Prg2 Bone marrow proteoglycan in Mus musculus [Q61878]

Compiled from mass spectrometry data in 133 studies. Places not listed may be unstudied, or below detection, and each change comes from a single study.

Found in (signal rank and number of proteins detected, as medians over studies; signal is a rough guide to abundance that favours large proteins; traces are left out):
* lineage-negative bone marrow cells	#2 of 4000 (1 study)
* blood myeloid cells	#9 of 6000 (1 study)
* bone marrow	#41 of 2600 (5 studies, 19 to 270)
* splenic red pulp macrophages	#78 of 6400 (1 study)
* CD4+ T cells	#240 of 7100 (3 studies, 74 to 400)
* intestinal dendritic cells	#110 of 580 (1 study)
* tendon	#240 of 2300 (1 study)
* cecal submucosal edema	#240 of 2100 (1 study)
* bone marrow inflammatory monocytes	#470 of 6700 (1 study)
* spinal cord macrophages	#590 of 8400 (1 study)
* preosteoclasts	#540 of 5600 (1 study)
* bone marrow-derived macrophages (Mus musculus with Mycobacterium avium)	#340 of 2100 (1 study)
* bone marrow neutrophils	#430 of 3400 (3 studies, 140 to 500)
* thymus	#670 of 7800 (3 studies, 230 to 1900)
* lung neutrophils	#490 of 4000 (2 studies, 230 to 750)
* spleen	#670 of 7000 (10 studies, middle half 250 to 2000)
* peritoneal macrophages	#720 of 6800 (1 study)
* hepatocellular carcinoma tumor	#300 of 1100 (1 study)
* bone marrow-derived macrophages	#750 of 6200 (7 studies, 88 to 2500)
* jejunum	#710 of 5400 (3 studies, 85 to 970)
* intestine	#900 of 7600 (3 studies, 800 to 2000)
* paw skin	#890 of 6900 (2 studies, 870 to 910)
* adipose tissue	#890 of 6500 (1 study)
* monocytic MDSCs	#480 of 1900 (1 study)
* stomach	#970 of 7700 (1 study)
* cecum	#770 of 4200 (1 study)
* liver-recruited macrophages	#820 of 4600 (1 study)
* sciatic nerve	#1000 of 6700 (4 studies, 160 to 2400)
* lung	#1100 of 6000 (10 studies, middle half 810 to 1900)
* colon (Mus musculus with Citrobacter rodentium)	#1000 of 4700 (1 study)
* blood progenitor cells	#1300 of 8300 (1 study)
* forepaw	#630 of 1800 (1 study)
* calvaria	#1100 of 4600 (1 study)
* bone marrow-derived dendritic cells	#990 of 3200 (1 study)
* subcutaneous white adipose tissue	#1500 of 6900 (2 studies, 730 to 2200)
* CD8 T cells	#1600 of 6800 (4 studies, 620 to 4900)
* femur	#1200 of 3700 (2 studies, 310 to 2000)
* forearm bone	#1600 of 6400 (1 study)
* ileum	#1700 of 6100 (1 study)
* small intestine	#1700 of 6000 (2 studies, 510 to 2800)
* synovial fluid	#990 of 2000 (1 study)
* colon	#1400 of 3900 (7 studies, 150 to 2400)
* kidney glomerulus	#2100 of 8800 (1 study)
* cortical GFP-negative cells	#1300 of 3200 (1 study)
* pelvis	#1800 of 6100 (1 study)
* tibialis anterior muscle	#1300 of 3000 (1 study)
* T cells	#1600 of 3900 (2 studies, 770 to 2400)
* RAW264.7 cells	#1400 of 2800 (1 study)
* liver	#2300 of 5900 (19 studies, middle half 1700 to 3100)
* lung tumor	#2400 of 5000 (2 studies, 2000 to 2900)
* cultured microglia	#2900 of 7000 (1 study)
* spleen T cells	#2000 of 3300 (1 study)
* brown adipose tissue	#2400 of 4600 (3 studies, 1400 to 2600)
* skeletal muscle	#2300 of 3800 (5 studies, 1500 to 3000)
* epididymal white adipose tissue	#2900 of 5900 (2 studies, 1700 to 4100)
* gastric epithelial cells	#2500 of 4400 (1 study)
* blood basophils	#2400 of 3700 (1 study)
* glomeruli	#3900 of 9700 (1 study)
* AML cells	#3100 of 5600 (1 study)
* microglia	#3700 of 7800 (2 studies, 3500 to 3900)
* dorsal root ganglion	#4000 of 8800 (2 studies, 2500 to 5400)
* soleus muscle	#2800 of 4200 (1 study)
* intestinal epithelial cells	#3700 of 7300 (1 study)
* proximal colon	#3500 of 5900 (1 study)
* subcutaneous adipose tissue	#3700 of 6200 (2 studies, 1200 to 6100)
* brain endothelial cells	#3500 of 5500 (1 study)
* pancreas	#4400 of 7400 (2 studies, 4100 to 4700)
* glomerulus	#4200 of 6300 (3 studies, 1500 to 5800)
* gonadal white adipocytes	#4800 of 7600 (1 study)
* large intestine	#4900 of 7300 (1 study)
* colon epithelial cells	#5400 of 7700 (1 study)

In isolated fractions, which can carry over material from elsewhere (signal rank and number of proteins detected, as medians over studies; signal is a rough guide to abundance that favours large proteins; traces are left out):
* liver, extracellular matrix	#94 of 2800 (1 study)
* pancreas, extracellular matrix-enriched fraction	#98 of 1200 (1 study)
* splenic dendritic cells, intracellular compartment	#270 of 1500 (1 study)
* spleen, integral membranes	#510 of 2200 (1 study)
* bone marrow neutrophils, neutrophil extracellular traps (Mus musculus with SFTS virus)	#880 of 4200 (1 study)
* bone marrow neutrophils, neutrophil extracellular traps	#1400 of 4600 (1 study)

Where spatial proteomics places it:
* nucleus (UniProt gives secreted)	liver

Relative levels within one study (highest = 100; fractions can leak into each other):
* bone marrow 100, spleen 12, small intestine 7, large intestine 5, down to lung 4
* sciatic nerve 100, paw skin 70, dorsal root ganglion 11

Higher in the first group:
* Myc knockout vs control — splenic follicular B cells from mice, sorted and activated in culture with anti-IgM and IL-4 for 24 h — 2.4-fold (n=3)
* treated vs untreated — distal colon of mice — 15-fold (n=8)
* Schistosoma mansoni infection (7 weeks) vs uninfected — paraffin-embedded ileum of female C57BL/6 mice — 53-fold (n=3)
* wild-type Citrobacter rodentium infection vs uninfected — intestinal epithelial cells isolated from the colon of mice — 1.8-fold (n=2)
* CDAHFD vs regular chow — liver of mice — 3.2-fold (n=6)
* CCl4 vs olive oil control — liver of male C57BL/6 mice — 3-fold (n=3)
* hepatocyte Tsc1 knockout vs wild type — livers of adult female mice after 24 h fasting — 1.5-fold (n=4)
* hepatocyte Tsc1 knockout with RagA GTP vs wild type — livers of adult female mice after 24 h fasting — 2.2-fold (n=4)
* advanced NASH (fibrotic) vs normal — liver of mice — 1.9-fold (n=8)
* high-fat diet vs normal chow diet — liver of mice — 1.8-fold (n=8)
* Nedd4-2 conditional knockout vs control, both on vehicle food — lungs of adult mice with doxycycline-inducible Nedd4-2 deletion in lung epithelial cells and littermate controls — 6.5-fold (n=8)
* bleomycin vs saline, in Vcan heterozygous mice — lung tissue of mice — 2.8-fold (n=3)
* bleomycin (21 days) vs PBS, in wild type — lung of adult C57BL/6J mice — 1.4-fold (n=3)
* cerulein-induced acute pancreatitis vs sham — pancreas of mice — 11-fold (n=6)
* treated vs untreated — proximal colon of mice — 5.7-fold (n=8)
* 4 weeks vs 1 week of age — spleen of C57BL/6J mice — 2.8-fold (n=10)

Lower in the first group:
* GATA-2 -77 enhancer mutant vs wild type — FACS-sorted blood progenitor cells from mice — 81-fold (n=3)
* LPS (10 ng/ml, 24 h) vs untreated — bone marrow-derived macrophages differentiated in vitro with M-CSF from C57BL/6J mice — 1.6-fold (n=4)
* CD3/CD28 stimulation for 48 h vs not stimulated, Foxk1 knockout — CD8+ T cells from wild-type mice — 6.3-fold (n=4)
* 4 weeks vs 1 week of age — liver of C57BL/6J mice — 3.5-fold (n=10)
* pirfenidone vs vehicle in Nedd4-2 conditional knockout mice — lungs of adult mice with doxycycline-inducible Nedd4-2 deletion in lung epithelial cells and littermate controls — 5.2-fold (n=8)
* high-fat diet vs control diet — subcutaneous white adipose tissue of adult male C57BL/6 mice — 2.6-fold (n=6)
* cold (5 °C) vs thermoneutral (30 °C), 3 weeks — subcutaneous white adipose tissue of male C57BL/6J mice — 2.3-fold (n=5)

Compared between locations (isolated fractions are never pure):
* kidney vs liver, ZT4 — Mus musculus nuclear extract — 3.6-fold lower (n=3)
* kidney vs liver, ZT7 — Mus musculus nuclear extract — 3.2-fold lower (n=3)
* lung vs kidney — Mus musculus — quantified only in lung (n=3)
* epithelial cell-enriched fraction vs whole jejunum tissue — Mus musculus — 4.6-fold lower (n=9)